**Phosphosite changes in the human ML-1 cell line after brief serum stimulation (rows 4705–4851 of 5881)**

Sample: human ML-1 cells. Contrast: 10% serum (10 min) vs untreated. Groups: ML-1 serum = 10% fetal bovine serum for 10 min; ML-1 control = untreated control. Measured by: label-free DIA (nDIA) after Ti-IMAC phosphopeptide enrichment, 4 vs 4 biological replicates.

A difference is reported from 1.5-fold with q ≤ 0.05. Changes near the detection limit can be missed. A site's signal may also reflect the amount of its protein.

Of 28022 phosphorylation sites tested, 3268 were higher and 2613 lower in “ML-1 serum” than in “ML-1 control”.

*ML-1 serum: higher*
FAM83H S850 (Protein FAM83H) [Q6ZRV2]: 2.1-fold, 4/4 agree, q=0.02; PLEKHG1 S1183 (Pleckstrin homology domain-containing family G member 1) [Q9ULL1]: 2.1-fold, 4/4 agree, q=0.002; ARHGAP29 S572 (Rho GTPase-activating protein 29) [Q52LW3]: 2.1-fold, 4/4 agree, q=0.02; RAI14 T472 (Ankycorbin) [Q9P0K7]: 2.1-fold, 4/4 agree, q=0.05; RIN2 S501 (Ras and Rab interactor 2) [Q8WYP3]: 2.1-fold, 4/4 agree, q=0.02; MLPH S337 (Melanophilin) [Q9BV36]: 2.1-fold, 4/4 agree, q=0.0002; GRID1 S882 (Glutamate receptor ionotropic, delta-1) [Q9ULK0]: 2.1-fold, 4/4 agree, q=0.03; MAST4 S1292 (Microtubule-associated serine/threonine-protein kinase 4) [O15021]: 2.1-fold, 4/4 agree, q=0.0001; MAST4 S2520 (Microtubule-associated serine/threonine-protein kinase 4) [O15021]: 2.1-fold, 4/4 agree, q=0.0009; PDLIM5 S137 (PDZ and LIM domain protein 5) [Q96HC4]: 2.1-fold, 4/4 agree, q=0.0002; CIC S1514 (Protein capicua homolog) [Q96RK0]: 2.1-fold, 4/4 agree, q=0.0003; PEAK1 S572 (Inactive tyrosine-protein kinase PEAK1) [Q9H792]: 2.1-fold, 4/4 agree, q=0.0001; THRAP3 S377 (Thyroid hormone receptor-associated protein 3) [Q9Y2W1]: 2.1-fold, 4/4 agree, q=0.05; TSC22D4 S264 (TSC22 domain family protein 4) [Q9Y3Q8]: 2.1-fold, 4/4 agree, q=0.001; UBR5 S110 (E3 ubiquitin-protein ligase UBR5) [O95071]: 2.1-fold, 4/4 agree, q=0.009.
RICTOR T1135 (Rapamycin-insensitive companion of mTOR) [Q6R327]: 2.1-fold, 4/4 agree, q=0.0002; PREX1 S319 (Phosphatidylinositol 3,4,5-trisphosphate-dependent Rac exchanger 1 protein) [Q8TCU6]: 2.1-fold, 4/4 agree, q=0.001; DENND5A S193 (DENN domain-containing protein 5A) [Q6IQ26]: 2.1-fold, 4/4 agree, q=0.0002; FAM171A1 T452 (Protein FAM171A1) [Q5VUB5]: 2.1-fold, 4/4 agree, q=0.0008; STIM1 S512 (Stromal interaction molecule 1) [Q13586]: 2.1-fold, 4/4 agree, q=0.0002; GNL1 S68 (Guanine nucleotide-binding protein-like 1) [P36915]: 2.1-fold, 4/4 agree, q=0.001; EEF1D S60 (Elongation factor 1-delta) [P29692]: 2.1-fold, 4/4 agree, q=0.001; CDCA5 S83 (Sororin) [Q96FF9]: 2.1-fold, 4/4 agree, q=0.03; ZFYVE16 S896 (Zinc finger FYVE domain-containing protein 16) [Q7Z3T8]: 2.1-fold, 4/4 agree, q=2e-05; FBXL19 S299 (F-box/LRR-repeat protein 19) [Q6PCT2]: 2.1-fold, 4/4 agree, q=0.03; BOD1L1 S635 (Biorientation of chromosomes in cell division protein 1-like 1) [Q8NFC6]: 2.1-fold, 4/4 agree, q=0.0003; CTTNBP2NL S560 (CTTNBP2 N-terminal-like protein) [Q9P2B4]: 2.1-fold, 4/4 agree, q=0.03; AMIGO2 S443 (Amphoterin-induced protein 2) [Q86SJ2]: 2.1-fold, 4/4 agree, q=0.03; CEP85 S17 (Centrosomal protein of 85 kDa) [Q6P2H3]: 2.1-fold, 4/4 agree, q=0.04; LIMA1 S604 (LIM domain and actin-binding protein 1) [Q9UHB6]: 2.1-fold, 4/4 agree, q=0.001.
BIRC6 T453 (Dual E2 ubiquitin-conjugating enzyme/E3 ubiquitin-protein ligase BIRC6) [Q9NR09]: 2.1-fold, 4/4 agree, q=0.05; PDLIM2 S124 (PDZ and LIM domain protein 2) [Q96JY6]: 2.1-fold, 4/4 agree, q=0.0004; MRTFB S921 (Myocardin-related transcription factor B) [Q9ULH7]: 2.1-fold, 4/4 agree, q=0.0006; AHNAK S2454 (Neuroblast differentiation-associated protein AHNAK) [Q09666]: 2.1-fold, 4/4 agree, q=0.002; PHC2 S751 (Polyhomeotic-like protein 2) [Q8IXK0]: 2.1-fold, 4/4 agree, q=0.004; SYNPO S623 (Synaptopodin) [Q8N3V7]: 2.1-fold, 4/4 agree, q=0.0002; ZNF598 S437 (E3 ubiquitin-protein ligase ZNF598) [Q86UK7]: 2.1-fold, 4/4 agree, q=0.01; ARHGAP29 S179 (Rho GTPase-activating protein 29) [Q52LW3]: 2.1-fold, 4/4 agree, q=0.01; NELFA S233 (Negative elongation factor A) [Q9H3P2]: 2.1-fold, 4/4 agree, q=0.002; MAML3 S373 (Mastermind-like protein 3) [Q96JK9]: 2.1-fold, 4/4 agree, q=0.02; BLOC1S4 S186 (Biogenesis of lysosome-related organelles complex 1 subunit 4) [Q9NUP1]: 2.1-fold, 4/4 agree, q=0.04; PEAK1 S898 (Inactive tyrosine-protein kinase PEAK1) [Q9H792]: 2.1-fold, 4/4 agree, q=0.005; SHROOM3 S816 (Protein Shroom3) [Q8TF72]: 2.1-fold, 4/4 agree, q=0.0003; PITPNM2 S1277 (Membrane-associated phosphatidylinositol transfer protein 2) [Q9BZ72]: 2.1-fold, 4/4 agree, q=0.0002; NCOR2 S2426 (Nuclear receptor corepressor 2) [Q9Y618]: 2.1-fold, 4/4 agree, q=0.002.
TPR S2155 (Nucleoprotein TPR) [P12270]: 2.1-fold, 4/4 agree, q=0.0002; MRTFA S385 (Myocardin-related transcription factor A) [Q969V6]: 2.1-fold, 4/4 agree, q=0.0006; C1orf226 S258 (Uncharacterized protein C1orf226) [A1L170]: 2.1-fold, 4/4 agree, q=0.05; ZDHHC8 S682 (Palmitoyltransferase ZDHHC8) [Q9ULC8]: 2.1-fold, 4/4 agree, q=8e-05; PIP4P1 S162 (Type 1 phosphatidylinositol 4,5-bisphosphate 4-phosphatase) [Q86T03]: 2.1-fold, 4/4 agree, q=0.0004; PLEKHF2 S226 (Pleckstrin homology domain-containing family F member 2) [Q9H8W4]: 2.1-fold, 4/4 agree, q=0.01; PEX19 S35 (Peroxisomal biogenesis factor 19) [P40855]: 2.1-fold, 4/4 agree, q=0.0002; SALL2 S222 (Sal-like protein 2) [Q9Y467]: 2.1-fold, 4/4 agree, q=0.0002; PSMD11 S14 (26S proteasome non-ATPase regulatory subunit 11) [O00231]: 2.1-fold, 4/4 agree, q=0.0006; CSNK1E S343 (Casein kinase I isoform epsilon) [P49674]: 2.1-fold, 4/4 agree, q=0.01; SH3BP1 S695 (SH3 domain-binding protein 1) [Q9Y3L3]: 2.1-fold, 4/4 agree, q=0.03; EDC4 S708 (Enhancer of mRNA-decapping protein 4) [Q6P2E9]: 2.1-fold, 4/4 agree, q=0.02; AHNAK S511 (Neuroblast differentiation-associated protein AHNAK) [Q09666]: 2.1-fold, 4/4 agree, q=0.0003; MAP2K2 S306 (Dual specificity mitogen-activated protein kinase kinase 2) [P36507]: 2.1-fold, 4/4 agree, q=0.002; WIPI1 S376 (WD repeat domain phosphoinositide-interacting protein 1) [Q5MNZ9]: 2.1-fold, 4/4 agree, q=0.04.
MYO6 T405 (Unconventional myosin-VI) [Q9UM54]: 2.1-fold, 4/4 agree, q=0.04; WNK1 S382 (Serine/threonine-protein kinase WNK1) [Q9H4A3]: 2.1-fold, 4/4 agree, q=0.01; WDFY3 S2278 (WD repeat and FYVE domain-containing protein 3) [Q8IZQ1]: 2.1-fold, 4/4 agree, q=3e-05; SEC16A S201 (Protein transport protein Sec16A) [O15027]: 2.1-fold, 4/4 agree, q=0.0003; GPRIN3 S583 (G protein-regulated inducer of neurite outgrowth 3) [Q6ZVF9]: 2.1-fold, 4/4 agree, q=0.008; SHC1 S139 (SHC-transforming protein 1) [P29353]: 2.1-fold, 4/4 agree, q=0.003; KDM3B S798 (Lysine-specific demethylase 3B) [Q7LBC6]: 2.1-fold, 4/4 agree, q=0.008; MAVS S475 (Mitochondrial antiviral-signaling protein) [Q7Z434]: 2.1-fold, 4/4 agree, q=0.004; LPP T325 (Lipoma-preferred partner) [Q93052]: 2.1-fold, 4/4 agree, q=0.006; ZNF687 S1118 (Zinc finger protein 687) [Q8N1G0]: 2.1-fold, 4/4 agree, q=0.0007; PLEKHA5 S474 (Pleckstrin homology domain-containing family A member 5) [Q9HAU0]: 2.1-fold, 4/4 agree, q=0.002; SETX S642 (Probable helicase senataxin) [Q7Z333]: 2.1-fold, 4/4 agree, q=0.04; TRAPPC10 S708 (Trafficking protein particle complex subunit 10) [P48553]: 2.1-fold, 4/4 agree, q=0.0003; PICALM S315 (Phosphatidylinositol-binding clathrin assembly protein) [Q13492]: 2.1-fold, 4/4 agree, q=0.03.

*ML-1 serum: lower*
PUF60 S206 (Poly(U)-binding-splicing factor PUF60) [Q9UHX1]: 1.7-fold, 4/4 agree, q=0.02; PRRC2C T2682 (Protein PRRC2C) [Q9Y520]: 1.7-fold, 4/4 agree, q=0.0003; ERBIN S557 (Erbin) [Q96RT1]: 1.7-fold, 4/4 agree, q=0.05; ANKRD50 S1261 (Ankyrin repeat domain-containing protein 50) [Q9ULJ7]: 1.7-fold, 4/4 agree, q=0.03; SHROOM2 S1098 (Protein Shroom2) [Q13796]: 1.7-fold, 4/4 agree, q=0.0006; RGS3 S946 (Regulator of G-protein signaling 3) [P49796]: 1.7-fold, 4/4 agree, q=0.02; AFF1 S206 (AF4/FMR2 family member 1) [P51825]: 1.7-fold, 4/4 agree, q=0.02; GPRIN3 S32 (G protein-regulated inducer of neurite outgrowth 3) [Q6ZVF9]: 1.7-fold, 4/4 agree, q=0.008; SHROOM2 S189 (Protein Shroom2) [Q13796]: 1.7-fold, 4/4 agree, q=0.02; TIAM1 S1466 (Rho guanine nucleotide exchange factor TIAM1) [Q13009]: 1.7-fold, 4/4 agree, q=0.01; NES T851 (Nestin) [P48681]: 1.7-fold, 4/4 agree, q=0.02.
KMT2B T588 (Histone-lysine N-methyltransferase 2B) [Q9UMN6]: 1.7-fold, 4/4 agree, q=0.04; TUBA1B S287 (Tubulin alpha-1B chain) [P68363]: 1.7-fold, 4/4 agree, q=0.009; TNS1 Y1449 (Tensin-1) [Q9HBL0]: 1.7-fold, 4/4 agree, q=0.01; PTPN3 S357 (Tyrosine-protein phosphatase non-receptor type 3) [P26045]: 1.7-fold, 4/4 agree, q=0.03; RAPH1 S845 (Ras-associated and pleckstrin homology domains-containing protein 1) [Q70E73]: 1.7-fold, 4/4 agree, q=0.005; GJA1 T275 (Gap junction alpha-1 protein) [P17302]: 1.7-fold, 4/4 agree, q=0.02; DMXL2 S945 (DmX-like protein 2) [Q8TDJ6]: 1.7-fold, 4/4 agree, q=0.01; SH3KBP1 S587 (SH3 domain-containing kinase-binding protein 1) [Q96B97]: 1.7-fold, 4/4 agree, q=0.0004; HJURP S595 (Holliday junction recognition protein) [Q8NCD3]: 1.6-fold, 4/4 agree, q=0.007; EPB41L1 S546 (Band 4.1-like protein 1) [Q9H4G0]: 1.6-fold, 4/4 agree, q=0.05; EPB41L1 T550 (Band 4.1-like protein 1) [Q9H4G0]: 1.6-fold, 4/4 agree, q=0.05.
ZBTB4 T983 (Zinc finger and BTB domain-containing protein 4) [Q9P1Z0]: 1.6-fold, 4/4 agree, q=0.04; MAP1B S2211 (Microtubule-associated protein 1B) [P46821]: 1.6-fold, 4/4 agree, q=0.0005; MAP1B S2209 (Microtubule-associated protein 1B) [P46821]: 1.6-fold, 4/4 agree, q=0.0005; ZNF574 S298 (Zinc finger protein 574) [Q6ZN55]: 1.6-fold, 4/4 agree, q=0.04; PLCG1 S6 (1-phosphatidylinositol 4,5-bisphosphate phosphodiesterase gamma-1) [P19174]: 1.6-fold, 4/4 agree, q=0.03; FOXJ3 S199 (Forkhead box protein J3) [Q9UPW0]: 1.6-fold, 4/4 agree, q=0.04; ILDR2 S352 (Immunoglobulin-like domain-containing receptor 2) [Q71H61]: 1.6-fold, 4/4 agree, q=0.02; ERC1 S21 (ELKS/Rab6-interacting/CAST family member 1) [Q8IUD2]: 1.6-fold, 4/4 agree, q=0.002; AHDC1 S1507 (Transcription factor Gibbin) [Q5TGY3]: 1.6-fold, 4/4 agree, q=0.02; AMPD2 S46 (AMP deaminase 2) [Q01433]: 1.6-fold, 4/4 agree, q=0.007; MAP2K1 T286 (Dual specificity mitogen-activated protein kinase kinase 1) [Q02750]: 1.6-fold, 4/4 agree, q=0.05.
AXL S884 (Tyrosine-protein kinase receptor UFO) [P30530]: 1.6-fold, 4/4 agree, q=0.0002; CDK12 S343 (Cyclin-dependent kinase 12) [Q9NYV4]: 1.6-fold, 4/4 agree, q=0.01; CDK12 S345 (Cyclin-dependent kinase 12) [Q9NYV4]: 1.6-fold, 4/4 agree, q=0.01; MINK1 S749 (Misshapen-like kinase 1) [Q8N4C8]: 1.6-fold, 4/4 agree, q=0.05; NOTCH2 T1716 (Neurogenic locus notch homolog protein 2) [Q04721]: 1.6-fold, 4/4 agree, q=0.008; ATF7IP S113 (Activating transcription factor 7-interacting protein 1) [Q6VMQ6]: 1.6-fold, 4/4 agree, q=0.009; LLGL1 T704 (Lethal(2) giant larvae protein homolog 1) [Q15334]: 1.6-fold, 4/4 agree, q=0.01; MAST2 S1381 (Microtubule-associated serine/threonine-protein kinase 2) [Q6P0Q8]: 1.6-fold, 4/4 agree, q=0.0007; AMOTL2 S540 (Angiomotin-like protein 2) [Q9Y2J4]: 1.6-fold, 4/4 agree, q=0.0002; PLEKHA4 S345 (Pleckstrin homology domain-containing family A member 4) [Q9H4M7]: 1.6-fold, 4/4 agree, q=0.03; SMG1 S3570 (Serine/threonine-protein kinase SMG1) [Q96Q15]: 1.6-fold, 4/4 agree, q=0.03.
SMG1 T3573 (Serine/threonine-protein kinase SMG1) [Q96Q15]: 1.6-fold, 4/4 agree, q=0.03; ZC3H4 S1269 (Zinc finger CCCH domain-containing protein 4) [Q9UPT8]: 1.6-fold, 4/4 agree, q=0.02; NHSL2 T922 (NHS-like protein 2) [Q5HYW2]: 1.6-fold, 4/4 agree, q=0.002; DDB1 S645 (DNA damage-binding protein 1) [Q16531]: 1.6-fold, 4/4 agree, q=0.04; ARMC1 T137 (Armadillo repeat-containing protein 1) [Q9NVT9]: 1.6-fold, 4/4 agree, q=0.04; MYOF T876 (Myoferlin) [Q9NZM1]: 1.6-fold, 4/4 agree, q=0.003; EPN1 T462 (Epsin-1) [Q9Y6I3]: 1.6-fold, 4/4 agree, q=0.05; AHDC1 S46 (Transcription factor Gibbin) [Q5TGY3]: 1.6-fold, 4/4 agree, q=0.01; RAPGEF2 S1080 (Rap guanine nucleotide exchange factor 2) [Q9Y4G8]: 1.6-fold, 4/4 agree, q=0.01; RPS7 S119 (Small ribosomal subunit protein eS7) [P62081]: 1.6-fold, 4/4 agree, q=0.02; MICALL1 S612 (MICAL-like protein 1) [Q8N3F8]: 1.6-fold, 4/4 agree, q=0.004.
MDC1 S995 (Mediator of DNA damage checkpoint protein 1) [Q14676]: 1.6-fold, 4/4 agree, q=0.01; AAK1 T389 (AP2-associated protein kinase 1) [Q2M2I8]: 1.6-fold, 4/4 agree, q=0.006; NUMA1 T2055 (Nuclear mitotic apparatus protein 1) [Q14980]: 1.6-fold, 4/4 agree, q=0.003; ANKRD17 S2401 (Ankyrin repeat domain-containing protein 17) [O75179]: 1.6-fold, 4/4 agree, q=0.0007; AGO2 S387 (Protein argonaute-2) [Q9UKV8]: 1.6-fold, 4/4 agree, q=0.008; AFF1 S212 (AF4/FMR2 family member 1) [P51825]: 1.6-fold, 4/4 agree, q=0.02; SLCO4A1 T27 (Solute carrier organic anion transporter family member 4A1) [Q96BD0]: 1.6-fold, 4/4 agree, q=0.04; ABLIM1 S677 (Actin-binding LIM protein 1) [O14639]: 1.6-fold, 4/4 agree, q=0.03; VCL T364 (Vinculin) [P18206]: 1.6-fold, 4/4 agree, q=0.05; RPRD2 S485 (Regulation of nuclear pre-mRNA domain-containing protein 2) [Q5VT52]: 1.6-fold, 4/4 agree, q=0.03; PEAK1 Y616 (Inactive tyrosine-protein kinase PEAK1) [Q9H792]: 1.6-fold, 4/4 agree, q=0.05.
RACGAP1 Y241 (Rac GTPase-activating protein 1) [Q9H0H5]: 1.6-fold, 4/4 agree, q=0.04; TMEM9 S137 (Proton-transporting V-type ATPase complex assembly regulator TMEM9) [Q9P0T7]: 1.6-fold, 4/4 agree, q=0.0003; GAS2L1 S429 (GAS2-like protein 1) [Q99501]: 1.6-fold, 4/4 agree, q=0.04; PTPN3 S359 (Tyrosine-protein phosphatase non-receptor type 3) [P26045]: 1.6-fold, 4/4 agree, q=0.01; JPT2 T35 (Jupiter microtubule associated homolog 2) [Q9H910]: 1.6-fold, 4/4 agree, q=0.04; ZFC3H1 S805 (Zinc finger C3H1 domain-containing protein) [O60293]: 1.6-fold, 4/4 agree, q=0.02; MAP3K20 S268 (Mitogen-activated protein kinase kinase kinase 20) [Q9NYL2]: 1.6-fold, 4/4 agree, q=0.03.